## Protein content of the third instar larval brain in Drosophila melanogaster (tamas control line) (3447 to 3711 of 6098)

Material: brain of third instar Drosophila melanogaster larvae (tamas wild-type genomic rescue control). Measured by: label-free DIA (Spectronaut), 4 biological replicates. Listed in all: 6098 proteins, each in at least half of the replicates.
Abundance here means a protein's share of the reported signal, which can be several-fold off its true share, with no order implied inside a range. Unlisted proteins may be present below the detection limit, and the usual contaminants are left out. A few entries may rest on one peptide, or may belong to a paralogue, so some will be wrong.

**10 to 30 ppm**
gene name	protein name
A0A0B4KFR5	Kinesin heavy chain 73, isoform E
AANATL7	Arylalkylamine N-acetyltransferase-like 7, isoform A
AgmNAT	Agmatine N-acetyltransferase
Alg14	ALG14, UDP-N-acetylglucosaminyltransferase subunit
Alk	Anaplastic lymphoma kinase, isoform A
ana2	Anastral spindle 2, isoform B
anon-EST:fe2G11	Doctor no, isoform H
AOX1	Aldehyde oxidase 1
aPKC	Protein kinase C
Arfrp1	ADP-ribosylation factor related protein 1
Arp10	Actin-related protein 10, isoform A
Ask1	Apoptotic signal-regulating kinase 1, isoform C
asp	Protein abnormal spindle
Atac3	Ada2a-containing complex component 3, isoform D
Atf-2	LP09747p
aurB	Aurora kinase B
baz	Bazooka, isoform B
BcDNA:GH19585	GH19585p
beat-VII	Beaten path VII
BEST:LD19244	Uncharacterized protein, isoform B
betaggt-I	Geranylgeranyl transferase type I subunit beta
BG:DS09217.4	Leucine carboxyl methyltransferase 1
Bhmt	Betaine-homocysteine S-methyltransferase
BtbVII	BTB-protein-VII, isoform G
btsz	Bitesize, isoform G
Bulli	Regulator of MON1-CCZ1 complex
Cdk12	Cyclin-dependent kinase 12
Cdk9	Cyclin-dependent kinase 9
cert	Ceramide transfer protein
CG10977	Uncharacterized protein, isoform F
CG14722	WD repeat-containing protein 55 homolog
CG15207	Uncharacterized protein, isoform A
CG1523	DDB1- and CUL4-associated factor 10 homolog
CG15684	Oxysterol-binding protein
CG16868	VWFA and cache domain-containing protein CG16868
CG17065	N-acetylglucosamine-6-phosphate deacetylase
CG18661	UPF0585 protein CG18661
CG30491;CG30495	NADP-retinol dehydrogenase
CG31915	Glycosyltransferase 25 family member
CG4098-PA	Nudix hydrolase domain-containing protein
CG42540	Band 7 protein CG42540
CG5181	SOSS complex subunit B homolog
CG5235	MOXD1 homolog 1
CG6001	Uncharacterized protein, isoform F
CG6621	Tetratricopeptide repeat protein 14 homolog
CG8833	G patch domain-containing protein 1 homolog
CG9213	CWF19-like protein 2 homolog
CG9798	Elongation of very long chain fatty acids protein
CG9801	PP2C-like domain-containing protein CG9801
CG9890	Zinc finger protein 277
Chchd3	Coiled-coil-helix-coiled-coil-helix domain containing 3
Chpf	Hexosyltransferase
Ciao1	Probable cytosolic iron-sulfur protein assembly protein Ciao1
cic	Capicua, isoform D
ck	Myosin-VIIa
Clamp	Transcription factor Clamp
cno	Canoe, isoform E
Cnot4	CCR4-NOT transcription complex subunit 4, isoform H
Con	Connectin
Cpsf160	Cleavage and polyadenylation specificity factor subunit 1
crm	Protein cramped
Crz	Pro-corazonin
CT10168	GH05102p
CT9987	GH07301p
Cyp4ac1	Probable cytochrome P450 4ac1
Desat1	Desaturase 1, isoform A
Det	Deterin
dgt1	KAT8 regulatory NSL complex subunit 2
Dhrs4	Dehydrogenase/reductase 4
Dmel\CG10600	Uncharacterized protein, isoform B
Dmel\CG11309	GH24315p
Dmel\CG11360	LD09246p1
Dmel\CG11808	GH08125p
Dmel\CG11970	BcDNA.LD23876
Dmel\CG12159	Uncharacterized protein, isoform A
Dmel\CG12241	RUN and TBC1 domain-containing protein 3
Dmel\CG12299	LD46233p
Dmel\CG12325	LD10780p
Dmel\CG12795	LD41381p
Dmel\CG13962	Uncharacterized protein, isoform A
Dmel\CG14411	FI17948p1
Dmel\CG15201	GEO11412p1
Dmel\CG15211	RE01453p
Dmel\CG15653	FI16623p1
Dmel\CG1575	LD45266p
Dmel\CG17691	2-oxoisovalerate dehydrogenase subunit beta, mitochondrial
Dmel\CG2258	LD35927p
Dmel\CG31370	IP10876p
Dmel\CG31663	Uncharacterized protein, isoform B
Dmel\CG32640	J domain-containing protein
Dmel\CG32708	Activator of basal transcription 1
Dmel\CG3356	HECT-type E3 ubiquitin transferase
Dmel\CG4594	Enoyl-CoA delta isomerase 1, mitochondrial
Dmel\CG5516	RE18415p
Dmel\CG5555	BRCA1-associated protein
Dmel\CG5776	LD25466p
Dmel\CG6766	Endoplasmic reticulum lectin 1
Dmel\CG6985	LD15939p
Dmel\CG7183	GH11784p
Dmel\CG7231	MIP16184p
Dmel\CG7246	RE67794p
Dmel\CG7382	Mitochondrial import inner membrane translocase subunit Tim21
Dmel\CG7453	Uncharacterized protein
Dmel\CG7966	Methanethiol oxidase
Dmel\CG8043	GH14121p
Dmel\CG8064	GH01043p
Dmel\CG8067	Arginine-hydroxylase NDUFAF5, mitochondrial
Dmel\CG8097	RE16047p
Dmel\CG8187	LD35843p
Dmel\CG8726	PX domain-containing protein kinase-like protein
Dmel\CG9147	Uncharacterized protein, isoform A
Dmel\CG9205	LD10220p
Dmel\CG9641	Uncharacterized protein, isoform B
Dmel\CG9917	FI17510p1
Dmtn	Dementin, isoform G
Dph1	2-(3-amino-3-carboxypropyl)histidine synthase subunit 1
ds	Protein dachsous
Dyb	Dystrobrevin
eater	Eater
Edem1	alpha-1,2-Mannosidase
egr	Tumor necrosis factor family member eiger
EMC6	ER membrane protein complex subunit 6
EndoG	Endonuclease
eys	Protein eyes shut
Fak	Focal adhesion kinase, isoform D
FBXL8	FI05230p
gammaSnap2	Gamma-soluble NSF attachment protein
GAPcenA	GTPase activating protein and centrosome-associated, isoform B
garz	Gartenzwerg, isoform C
GatA	Glutamyl-tRNA(Gln) amidotransferase subunit A, mitochondrial
GatC	Glutamyl-tRNA(Gln) amidotransferase subunit C, mitochondrial
Gbeta5	Gbeta5
Gclc	Glutamate--cysteine ligase
GlcAT-I	Galactosylgalactosylxylosylprotein 3-beta-glucuronosyltransferase I
Glg1	Golgi complex-localized glycoprotein 1, isoform B
GNBP3	Gram-negative bacteria-binding protein 3
Grip91	Gamma-tubulin complex component 3
GstZ1	Probable maleylacetoacetate isomerase 1
Gycbeta100B	Guanylate cyclase
Hasp	Hig-anchoring scaffold protein, isoform G
hebe	GH10642p
Hel89B	Helicase 89B, isoform B
Hlc	RNA helicase
Hsf	Heat shock factor protein
Hykk	Hydroxylysine kinase
I-2	Inhibitor-2, isoform B
InR	Insulin-like receptor
IntS6	Integrator complex subunit 6
JhI-21	Amino acid transporter protein JHI-21
jim	Jim, isoform E
l(2)efl	Protein lethal(2)essential for life
Larp7	La ribonucleoprotein domain family member 7
Letm1	Mitochondrial proton/calcium exchanger protein
Liprin-gamma	Liprin-gamma, isoform E
LPCAT	Lysophosphatidylcholine acyltransferase
mats	MOB kinase activator-like 1
mdlc	CG4973 protein
MED10	Mediator of RNA polymerase II transcription subunit 10
MED11	Mediator of RNA polymerase II transcription subunit 11
MED15	Mediator of RNA polymerase II transcription subunit 15
MED4	Mediator of RNA polymerase II transcription subunit 4
mei-9	DNA repair endonuclease XPF
mib2	RING-type E3 ubiquitin transferase
Mink	LD43724p
mip40	LD06557p
mnb	Serine/threonine-protein kinase minibrain
morgue	E2 ubiquitin-conjugating enzyme
mRpL49	Large ribosomal subunit protein mL49
mRpL53	Mitochondrial ribosomal protein L53
mRpS34	Mitochondrial ribosomal protein S34
msd1	Augmin complex subunit msd1
msd5	Augmin complex subunit msd5
Msh6	Probable DNA mismatch repair protein Msh6
mst	Protein misato
Mtr3	FI01414p
Mulk	Acylglycerol kinase, mitochondrial
mxc	Multi sex combs, isoform A
Myb	Myb protein
mys	Integrin beta-PS
Naa40	N-alpha-acetyltransferase 40
nab	NGFI-A-binding protein homolog
nAChRalpha4	Nicotinic acetylcholine receptor alpha4, isoform H
Noc2	Nucleolar complex protein 2
nolo	No long nerve cord, isoform D
nonC	Serine/threonine-protein kinase Smg1
nSMase	Putative neutral sphingomyelinase
Nt5c	Uncharacterized protein, isoform C
Nubp2	Cytosolic Fe-S cluster assembly factor Nubp2 homolog
Nxt1	NTF2-related export protein
Oadh	Probable 2-oxoadipate dehydrogenase complex component E1 homolog
obe	Obelus
Obsc	Protein Obscurin
Pa1	GEO08286p1
Pal1	Peptidyl-alpha-hydroxyglycine alpha-amidating lyase 1
PAN3	PAN2-PAN3 deadenylation complex subunit PAN3
pav	Kinesin-like protein
PCID2	PCI domain-containing protein 2 homolog
pck	EG:80H7.2 protein
Pdpr	FI22513p1
Pgant6	N-acetylgalactosaminyltransferase 6
ph-p	Polyhomeotic-proximal chromatin protein
Phf5a	PHD finger-like domain-containing protein 5A
Phyhd1	Uncharacterized protein
Pi4KIIIalpha	Phosphatidylinositol 4-kinase III alpha, isoform D
PolG2	DNA polymerase subunit gamma-2, mitochondrial
Polr2K	DNA-directed RNA polymerases I, II, and III subunit RPABC4
ppan	Protein Peter pan
Ppcs	Phosphopantothenoylcysteine synthetase, isoform C
ppl	Glycine cleavage system H protein, mitochondrial
Prp38	Pre-mRNA-splicing factor 38
Psf1	GINS complex subunit 1
Ptp10D	Tyrosine-protein phosphatase 10D
Ptpmeg2	Protein tyrosine phosphatase Meg2, isoform G
Ptr	Patched-related, isoform A
pug	C-1-tetrahydrofolate synthase, cytoplasmic
qm	Quemao, isoform C
qsm	GH08941p
Qsox2	Sulfhydryl oxidase
Rab10	LD39986p
Rabex-5	Rabaptin-5-associated exchange factor for Rab5
Rok	Rho-associated protein kinase
Rrp47	Nuclear nucleic acid-binding protein C1D
Sec71	LD29171p
Sfmbt	Polycomb protein Sfmbt
sicily	NADH dehydrogenase (ubiquinone) complex I, assembly factor 6 homolog
sif	Protein still life, isoform SIF type 1
Smg5	LD36341p
smog	Smog, isoform D
sol	Calpain-D
Spn77Ba	Serine protease inhibitor 77Ba
Spt7	SAGA complex subunit Spt7
Start1	Steroidogenic acute regulatory protein-like
su(f)	Protein suppressor of forked
Su(var)3-3	Possible lysine-specific histone demethylase 1
Surf1	SURF1-like protein
Syt7	Synaptotagmin 7, isoform I
Syx5	Syntaxin-5
Taf4	TBP-associated factor 4, isoform E
Tao	Serine/threonine-protein kinase Tao
TBC1D5	GH10459p
Tbc1d8-9	TBC1 domain family member 8/9, isoform B
Tdh	L-threonine 3-dehydrogenase, mitochondrial
Tdp1	Tyrosyl-DNA phosphodiesterase 1
Tep2	Thioester-containing protein 2, isoform D
thoc7	THO complex protein 7
Tmem208	Transmembrane protein 208
Tmem63	Mechanosensitive cation channel Tmem63
Toll-7	Toll-like receptor 7
Tpr2	Tetratricopeptide repeat protein 2, isoform C
Trpml	SD02261p
Tsp96F	Tetraspanin
TU37B1	LD29741p
Twdlbeta	Tweedlebeta
Uaf1	WD repeat-containing protein 48 homolog
UQCR-11	Cytochrome b-c1 complex subunit 6
Usp20-33	Ubiquitin carboxyl-terminal hydrolase
verm	Vermiform, isoform I
vers	LD20590p
vls	Protein valois
Vps20	Vacuolar protein sorting 20, isoform A
Vps52	Vacuolar protein sorting-associated protein 52 homolog
Wbp2	MIP27169p
wol	Dolichyl-phosphate beta-glucosyltransferase
Wwox	WW domain-containing oxidoreductase
X11L	X11L, isoform B